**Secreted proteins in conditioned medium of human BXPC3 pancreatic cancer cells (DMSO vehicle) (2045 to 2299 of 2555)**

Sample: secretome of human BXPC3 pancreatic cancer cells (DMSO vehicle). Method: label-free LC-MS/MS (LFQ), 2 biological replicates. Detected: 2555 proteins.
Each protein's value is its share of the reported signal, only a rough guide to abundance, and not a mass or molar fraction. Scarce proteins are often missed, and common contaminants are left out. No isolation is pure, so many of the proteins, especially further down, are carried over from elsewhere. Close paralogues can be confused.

Gene	Accession	Name	Amount (ppm)	Seen in
MAPK13	O15264	Mitogen-activated protein kinase 13	11	2/2
CSTF1	Q05048	Cleavage stimulation factor subunit 1	11	2/2
SERPINB7	O75635	Serpin B7	11	2/2
CTTNBP2NL	Q9P2B4	CTTNBP2 N-terminal-like protein	11	2/2
IGSF8	Q969P0	Immunoglobulin superfamily member 8	11	2/2
NPLOC4	Q8TAT6	Nuclear protein localization protein 4 homolog	10	2/2
HSPBP1	Q9NZL4	Hsp70-binding protein 1	10	2/2
SEMA5A	Q13591	Semaphorin-5A	10	2/2
CD55	P08174	Complement decay-accelerating factor	10	2/2
DDX42	Q86XP3	ATP-dependent RNA helicase DDX42	10	2/2
GPS1	Q13098	COP9 signalosome complex subunit 1	10	2/2
WWC2	Q6AWC2	Protein WWC2	10	2/2
SNRPB2	P08579	U2 small nuclear ribonucleoprotein B''	10	2/2
ALDH7A1	P49419	Alpha-aminoadipic semialdehyde dehydrogenase	10	2/2
TIMM10	P62072	Mitochondrial import inner membrane translocase subunit Tim10	10	2/2
GTPBP4	Q9BZE4	GTP-binding protein 4	10	2/2
ADD3	Q9UEY8	Gamma-adducin	10	2/2
RGMB	Q6NW40	Repulsive guidance molecule B	10	2/2
TOM1	O60784	Target of Myb1 membrane trafficking protein	10	2/2
POF1B	Q8WVV4	Protein POF1B	10	2/2
GIGYF2	Q6Y7W6	GRB10-interacting GYF protein 2	10	2/2
SNU13	P55769	NHP2-like protein 1	10	2/2
UTRN	P46939	Utrophin	10	2/2
PHLDB1	Q86UU1	Pleckstrin homology-like domain family B member 1	10	2/2
SEMA3F	Q13275	Semaphorin-3F	10	2/2
HIBCH	Q6NVY1	3-hydroxyisobutyryl-CoA hydrolase, mitochondrial	10	2/2
FBLN7	Q53RD9	Fibulin-7	10	2/2
FAM114A1	Q8IWE2	Protein NOXP20	10	2/2
SRSF5	Q13243	Serine/arginine-rich splicing factor 5	10	2/2
AGFG1	P52594	Arf-GAP domain and FG repeat-containing protein 1	10	2/2
DST	Q03001	Dystonin	10	2/2
MTA2	O94776	Metastasis-associated protein MTA2	10	2/2
GATAD2A	Q86YP4	Transcriptional repressor p66-alpha	10	2/2
PLXNB1	O43157	Plexin-B1	10	2/2
CKAP4	Q07065	Cytoskeleton-associated protein 4	10	2/2
RPE	Q96AT9	Ribulose-phosphate 3-epimerase	10	2/2
IKBKG	Q9Y6K9	NF-kappa-B essential modulator	9.9	2/2
PAK1	Q13153	Serine/threonine-protein kinase PAK 1	9.9	2/2
ANP32E	Q9BTT0	Acidic leucine-rich nuclear phosphoprotein 32 family member E	9.8	2/2
TRIP11	Q15643	Thyroid receptor-interacting protein 11	9.8	2/2
ATF6B	Q99941	Cyclic AMP-dependent transcription factor ATF-6 beta	9.8	2/2
EPB41L2	O43491	Band 4.1-like protein 2	9.8	2/2
IFI35	P80217	Interferon-induced 35 kDa protein	9.7	2/2
RPL10/RPL10L	P27635	Large ribosomal subunit protein uL16	9.7	2/2
MUC5AC	P98088	Mucin-5AC	9.7	2/2
FN3KRP	Q9HA64	Ketosamine-3-kinase	9.7	2/2
RBM25	P49756	RNA-binding protein 25	9.6	2/2
IFNGR1	P15260	Interferon gamma receptor 1	9.6	2/2
GNAS	A0A590UJQ9	Guanine nucleotide-binding protein G(s) subunit alpha isoforms short	9.6	2/2
PITRM1	Q5JRX3	Presequence protease, mitochondrial	9.6	2/2
PAF1	Q8N7H5	RNA polymerase II-associated factor 1 homolog	9.6	2/2
HDHD2	Q9H0R4	Haloacid dehalogenase-like hydrolase domain-containing protein 2	9.5	2/2
SYMPK	Q92797	Symplekin	9.5	2/2
BRCC3	P46736	Lys-63-specific deubiquitinase BRCC36	9.5	1/2
INIP	Q9NRY2	SOSS complex subunit C	9.5	2/2
GMDS	O60547	GDP-mannose 4,6 dehydratase	9.5	2/2
POLR2C	P19387	DNA-directed RNA polymerase II subunit RPB3	9.4	2/2
TFPI2	P48307	Tissue factor pathway inhibitor 2	9.4	2/2
MBTPS1	Q14703	Membrane-bound transcription factor site-1 protease	9.4	2/2
CHCHD2/CHCHD2P9	Q9Y6H1	Coiled-coil-helix-coiled-coil-helix domain-containing protein 2	9.4	2/2
DIP2A	Q14689	Disco-interacting protein 2 homolog A	9.4	2/2
NDUFS6	O75380	NADH dehydrogenase [ubiquinone] iron-sulfur protein 6, mitochondrial	9.3	2/2
PPP1CB	P62140	Serine/threonine-protein phosphatase PP1-beta catalytic subunit	9.3	2/2
MIER1	Q8N108	Mesoderm induction early response protein 1	9.3	2/2
LMAN1	P49257	Protein ERGIC-53	9.3	2/2
PPP1R12C	Q9BZL4	Protein phosphatase 1 regulatory subunit 12C	9.3	2/2
MYO18A	Q92614	Unconventional myosin-XVIIIa	9.2	2/2
NOP58	Q9Y2X3	Nucleolar protein 58	9.2	2/2
CAVIN2	O95810	Caveolae-associated protein 2	9.2	2/2
PPP6R1	Q9UPN7	Serine/threonine-protein phosphatase 6 regulatory subunit 1	9.2	2/2
TPD52L1	Q16890	Tumor protein D53	9.2	2/2
PRRC2B	Q5JSZ5	Protein PRRC2B	9.1	2/2
TOP1	P11387	DNA topoisomerase 1	9.1	2/2
ASDURF	L0R819	ASNSD1 upstream open reading frame protein	9.1	2/2
RACGAP1	Q9H0H5	Rac GTPase-activating protein 1	9.1	2/2
ACSS2	Q9NR19	Acetyl-coenzyme A synthetase, cytoplasmic	9.1	2/2
B3GNT9	Q6UX72	UDP-GlcNAc:betaGal beta-1,3-N-acetylglucosaminyltransferase 9	9	2/2
MPP7	Q5T2T1	MAGUK p55 subfamily member 7	9	2/2
CRYZL1	O95825	Quinone oxidoreductase-like protein 1	9	2/2
DDX24	Q9GZR7	ATP-dependent RNA helicase DDX24	9	2/2
METTL26	Q96S19	Methyltransferase-like 26	9	2/2
OSGEP	Q9NPF4	tRNA N6-adenosine threonylcarbamoyltransferase	9	1/2
ADO	Q96SZ5	2-aminoethanethiol dioxygenase	9	2/2
CCN3	P48745	CCN family member 3	8.9	1/2
ADPGK	Q9BRR6	ADP-dependent glucokinase	8.9	2/2
AP1S1	P61966	AP-1 complex subunit sigma-1A	8.9	2/2
METAP2	P50579	Methionine aminopeptidase 2	8.9	2/2
RAB27B/RAB27A	O00194	Ras-related protein Rab-27B	8.9	2/2
EXOSC2	Q13868	Exosome complex component RRP4	8.9	2/2
CLCA4	Q14CN2	Calcium-activated chloride channel regulator 4	8.9	2/2
DYNC1LI1	Q9Y6G9	Cytoplasmic dynein 1 light intermediate chain 1	8.8	2/2
VPS36	Q86VN1	Vacuolar protein-sorting-associated protein 36	8.8	2/2
MID1IP1	Q9NPA3	Mid1-interacting protein 1	8.8	2/2
YTHDF3/YTHDF1	Q7Z739	YTH domain-containing family protein 3	8.8	2/2
PPID	Q08752	Peptidyl-prolyl cis-trans isomerase D	8.7	1/2
P4HA1	P13674	Prolyl 4-hydroxylase subunit alpha-1	8.7	2/2
CIP2A	Q8TCG1	Protein CIP2A	8.7	1/2
GINS3	Q9BRX5	DNA replication complex GINS protein PSF3	8.7	2/2
RBCK1	Q9BYM8	RanBP-type and C3HC4-type zinc finger-containing protein 1	8.7	2/2
PAAF1	Q9BRP4	Proteasomal ATPase-associated factor 1	8.7	2/2
SRP14	P37108	Signal recognition particle 14 kDa protein	8.7	2/2
HOOK3	Q86VS8	Protein Hook homolog 3	8.6	1/2
NBN	O60934	Nibrin	8.6	2/2
AP1M2	Q9Y6Q5	AP-1 complex subunit mu-2	8.6	2/2
SNRNP40	Q96DI7	U5 small nuclear ribonucleoprotein 40 kDa protein	8.6	2/2
SRA1	Q9HD15	Steroid receptor RNA activator 1	8.6	2/2
PDXDC1	Q6P996	Pyridoxal-dependent decarboxylase domain-containing protein 1	8.6	2/2
FERMT2	Q96AC1	Fermitin family homolog 2	8.5	2/2
PRPF6	O94906	Pre-mRNA-processing factor 6	8.5	2/2
RBFOX2	B0QYV1	RNA binding protein fox-1 homolog	8.5	2/2
GCC2	Q8IWJ2	GRIP and coiled-coil domain-containing protein 2	8.5	2/2
GRIPAP1	Q4V328	GRIP1-associated protein 1	8.5	2/2
MTHFD2	P13995	Bifunctional methylenetetrahydrofolate dehydrogenase/cyclohydrolase, mitochondrial	8.5	2/2
ERF	P50548	ETS domain-containing transcription factor ERF	8.5	2/2
RPL37A	P61513	Large ribosomal subunit protein eL43	8.5	2/2
CFB	P00751	Complement factor B	8.4	2/2
DHX15	O43143	ATP-dependent RNA helicase DHX15	8.4	2/2
GOSR1	O95249	Golgi SNAP receptor complex member 1	8.4	2/2
PAPSS1	O43252	Bifunctional 3'-phosphoadenosine 5'-phosphosulfate synthase 1	8.4	1/2
AIF1L	Q9BQI0	Allograft inflammatory factor 1-like	8.3	2/2
MIS18A	Q9NYP9	Protein Mis18-alpha	8.3	2/2
UBXN4	Q92575	UBX domain-containing protein 4	8.3	2/2
MNAT1	P51948	CDK-activating kinase assembly factor MAT1	8.3	2/2
EWSR1	Q01844	RNA-binding protein EWS	8.3	2/2
RBM22	Q9NW64	Pre-mRNA-splicing factor RBM22	8.3	2/2
CKB	P12277	Creatine kinase B-type	8.3	1/2
MLEC	Q14165	Malectin	8.3	2/2
MPZL2	O60487	Myelin protein zero-like protein 2	8.2	1/2
IARS2	Q9NSE4	Isoleucine--tRNA ligase, mitochondrial	8.2	2/2
SUCLA2	Q9P2R7	Succinate--CoA ligase [ADP-forming] subunit beta, mitochondrial	8.2	2/2
MRPL46	Q9H2W6	Large ribosomal subunit protein mL46	8.2	2/2
PPP1R18	Q6NYC8	Phostensin	8.1	2/2
FAF2	Q96CS3	FAS-associated factor 2	8.1	2/2
UBE3A	Q05086	Ubiquitin-protein ligase E3A	8.1	2/2
VTI1A	Q96AJ9	Vesicle transport through interaction with t-SNAREs homolog 1A	8.1	1/2
FGD4	Q96M96	FYVE, RhoGEF and PH domain-containing protein 4	8.1	2/2
RAB21	Q9UL25	Ras-related protein Rab-21	8	2/2
CPSF1	Q10570	Cleavage and polyadenylation specificity factor subunit 1	8	2/2
PEX19	P40855	Peroxisomal biogenesis factor 19	8	2/2
GRHL2	Q6ISB3	Grainyhead-like protein 2 homolog	8	2/2
RPS23	P62266	Small ribosomal subunit protein uS12	8	2/2
EHD1	Q9H4M9	EH domain-containing protein 1	7.9	2/2
GALK2	Q01415	N-acetylgalactosamine kinase	7.9	2/2
HBS1L	Q9Y450	HBS1-like protein	7.9	2/2
CNPY3	Q9BT09	Protein canopy homolog 3	7.9	2/2
FXR2	P51116	RNA-binding protein FXR2	7.9	2/2
STARD10	Q9Y365	START domain-containing protein 10	7.8	2/2
RTF1	Q92541	RNA polymerase-associated protein RTF1 homolog	7.8	1/2
SRXN1	Q9BYN0	Sulfiredoxin-1	7.8	2/2
NAA25	Q14CX7	N-alpha-acetyltransferase 25, NatB auxiliary subunit	7.8	2/2
SAMD9	Q5K651	Sterile alpha motif domain-containing protein 9	7.8	2/2
BPNT2	Q9NX62	Golgi-resident adenosine 3',5'-bisphosphate 3'-phosphatase	7.8	2/2
RBM5/RBM6	P52756	RNA-binding protein 5	7.7	2/2
XRCC4	Q13426	DNA repair protein XRCC4	7.7	2/2
DHRS4	Q9BTZ2	Dehydrogenase/reductase SDR family member 4	7.7	2/2
UMPS	P11172	Uridine 5'-monophosphate synthase	7.7	2/2
ALDH1A1	P00352	Aldehyde dehydrogenase 1A1	7.7	1/2
DIAPH1	O60610	Protein diaphanous homolog 1	7.6	2/2
PLRG1	O43660	Pleiotropic regulator 1	7.6	2/2
MGAT5	Q09328	Alpha-1,6-mannosylglycoprotein 6-beta-N-acetylglucosaminyltransferase A	7.6	2/2
AP3S1	Q92572	AP-3 complex subunit sigma-1	7.6	2/2
CHID1	Q9BWS9	Chitinase domain-containing protein 1	7.5	2/2
PHF14	O94880	PHD finger protein 14	7.5	2/2
BID	P55957	BH3-interacting domain death agonist	7.5	1/2
CRLF3	Q8IUI8	Cytokine receptor-like factor 3	7.5	2/2
DLGAP4	Q9Y2H0	Disks large-associated protein 4	7.5	2/2
ALYREF	Q86V81	THO complex subunit 4	7.5	1/2
ZMYND8	Q9ULU4	MYND-type zinc finger-containing chromatin reader ZMYND8	7.5	2/2
RPL28	P46779	Large ribosomal subunit protein eL28	7.4	2/2
RBBP5	Q15291	Retinoblastoma-binding protein 5	7.4	2/2
CRAT	P43155	Carnitine O-acetyltransferase	7.4	2/2
DTYMK	P23919	Thymidylate kinase	7.4	2/2
PFKP	Q01813	ATP-dependent 6-phosphofructokinase, platelet type	7.4	2/2
CPSF3	Q9UKF6	Cleavage and polyadenylation specificity factor subunit 3	7.4	2/2
IRF2BPL	Q9H1B7	Probable E3 ubiquitin-protein ligase IRF2BPL	7.4	1/2
PITPNA	Q00169	Phosphatidylinositol transfer protein alpha isoform	7.4	1/2
ARHGEF7	Q14155	Rho guanine nucleotide exchange factor 7	7.4	2/2
FIP1L1	Q6UN15	Pre-mRNA 3'-end-processing factor FIP1	7.3	2/2
PPIL3	Q9H2H8	Peptidyl-prolyl cis-trans isomerase-like 3	7.3	2/2
AASDHPPT	Q9NRN7	L-aminoadipate-semialdehyde dehydrogenase-phosphopantetheinyl transferase	7.3	2/2
NOP2	P46087	28S rRNA (cytosine(4447)-C(5))-methyltransferase	7.3	2/2
TPBG	Q13641	Trophoblast glycoprotein	7.3	2/2
TRIM21	P19474	E3 ubiquitin-protein ligase TRIM21	7.3	2/2
PHAX	Q9H814	Phosphorylated adapter RNA export protein	7.3	2/2
XYLB	O75191	Xylulose kinase	7.2	1/2
ESF1	Q9H501	ESF1 homolog	7.2	2/2
TNPO3	Q9Y5L0	Transportin-3	7.2	2/2
NEK9	Q8TD19	Serine/threonine-protein kinase Nek9	7.2	2/2
ARHGEF35/ARHGEF5	A5YM69	Rho guanine nucleotide exchange factor 35	7.1	2/2
FAM234A	Q9H0X4	Protein FAM234A	7.1	2/2
NAA50	Q9GZZ1	N-alpha-acetyltransferase 50	7.1	1/2
LARP4B	Q92615	La-related protein 4B	7	2/2
FAHD2A/FAHD2B	Q96GK7	Oxaloacetate tautomerase FAHD2A, mitochondrial	7	2/2
MAP7D1	Q3KQU3	MAP7 domain-containing protein 1	7	2/2
PAWR	Q96IZ0	PRKC apoptosis WT1 regulator protein	7	2/2
GBP1	P32455	Guanylate-binding protein 1	7	2/2
SLC4A2	P04920	Anion exchange protein 2	7	2/2
TARDBP	Q13148	TAR DNA-binding protein 43	7	2/2
ABAT	P80404	4-aminobutyrate aminotransferase, mitochondrial	6.9	2/2
NUP88	Q99567	Nuclear pore complex protein Nup88	6.9	2/2
PRMT6	Q96LA8	Protein arginine N-methyltransferase 6	6.9	2/2
RPL23A	P62750	Large ribosomal subunit protein uL23	6.9	2/2
IGSF9B	Q9UPX0	Protein turtle homolog B	6.9	2/2
PDCD4	Q53EL6	Programmed cell death protein 4	6.8	2/2
SRPRA	P08240	Signal recognition particle receptor subunit alpha	6.8	1/2
PROS1	P07225	Vitamin K-dependent protein S	6.8	2/2
STXBP2	Q15833	Syntaxin-binding protein 2	6.8	2/2
LARS1	Q9P2J5	Leucine--tRNA ligase, cytoplasmic	6.8	2/2
EOGT	Q5NDL2	EGF domain-specific O-linked N-acetylglucosamine transferase	6.8	2/2
ATP11A	P98196	Phospholipid-transporting ATPase IH	6.8	2/2
RELA	Q04206	Transcription factor p65	6.8	2/2
DNAJB6	O75190	DnaJ homolog subfamily B member 6	6.8	2/2
RPL13A	P40429	Large ribosomal subunit protein uL13	6.8	2/2
BPGM	P07738	Bisphosphoglycerate mutase	6.7	2/2
APPL1	Q9UKG1	DCC-interacting protein 13-alpha	6.7	1/2
CMAS	Q8NFW8	N-acylneuraminate cytidylyltransferase	6.7	2/2
ZC3HAV1	Q7Z2W4	Zinc finger CCCH-type antiviral protein 1	6.7	2/2
TOLLIP	Q9H0E2	Toll-interacting protein	6.7	2/2
ACACA	Q13085	Acetyl-CoA carboxylase 1	6.7	1/2
SOWAHC	Q53LP3	Ankyrin repeat domain-containing protein SOWAHC	6.7	2/2
TMEM40	Q8WWA1	Transmembrane protein 40	6.6	2/2
ANK3	Q12955	Ankyrin-3	6.6	1/2
ZC3H15	Q8WU90	Zinc finger CCCH domain-containing protein 15	6.6	2/2
NUP43	Q8NFH3	Nucleoporin Nup43	6.6	1/2
IGF2BP3	O00425	Insulin-like growth factor 2 mRNA-binding protein 3	6.6	2/2
TMLHE	Q9NVH6	Trimethyllysine dioxygenase, mitochondrial	6.6	2/2
CARM1	Q86X55	Histone-arginine methyltransferase CARM1	6.6	2/2
GIT1	Q9Y2X7	ARF GTPase-activating protein GIT1	6.6	2/2
PSMF1	Q92530	Proteasome inhibitor PI31 subunit	6.6	1/2
STRN3	Q13033	Striatin-3	6.5	2/2
MGAT4B	Q9UQ53	Alpha-1,3-mannosyl-glycoprotein 4-beta-N-acetylglucosaminyltransferase B	6.5	2/2
CIT	O14578	Citron Rho-interacting kinase	6.5	1/2
NAT10	Q9H0A0	RNA cytidine acetyltransferase	6.5	2/2
GALNT4	Q8N4A0	Polypeptide N-acetylgalactosaminyltransferase 4	6.5	2/2
DDX21	Q9NR30	Nucleolar RNA helicase 2	6.5	2/2
HPGD	P15428	15-hydroxyprostaglandin dehydrogenase [NAD(+)]	6.4	1/2
ARK2N	Q96B23	Protein ARK2N	6.4	1/2
ARIH1	Q9Y4X5	E3 ubiquitin-protein ligase ARIH1	6.4	1/2
FYB1	O15117	FYN-binding protein 1	6.4	2/2
RBM15	Q96T37	RNA-binding protein 15	6.4	2/2
ACADVL	P49748	Very long-chain specific acyl-CoA dehydrogenase, mitochondrial	6.4	2/2
UBAP2	Q5T6F2	Ubiquitin-associated protein 2	6.4	2/2
TCN2	P20062	Transcobalamin-2	6.3	2/2
IMPDH1	P20839	Inosine-5'-monophosphate dehydrogenase 1	6.3	2/2
UBE2O	Q9C0C9	(E3-independent) E2 ubiquitin-conjugating enzyme	6.3	2/2
STAT3	P40763	Signal transducer and activator of transcription 3	6.3	2/2
NELFA	Q9H3P2	Negative elongation factor A	6.3	2/2
SCO1	O75880	Protein SCO1 homolog, mitochondrial	6.3	2/2
CLUH	O75153	Clustered mitochondria protein homolog	6.3	2/2
HIKESHI	Q53FT3	Protein Hikeshi	6.3	2/2
RBBP6	Q7Z6E9	E3 ubiquitin-protein ligase RBBP6	6.3	2/2
LARP1	Q6PKG0	La-related protein 1	6.3	2/2
BRD4	O60885	Bromodomain-containing protein 4	6.3	2/2
CRYBG2	Q8N1P7	Beta/gamma crystallin domain-containing protein 2	6.3	1/2
GLB1	P16278	Beta-galactosidase	6.2	2/2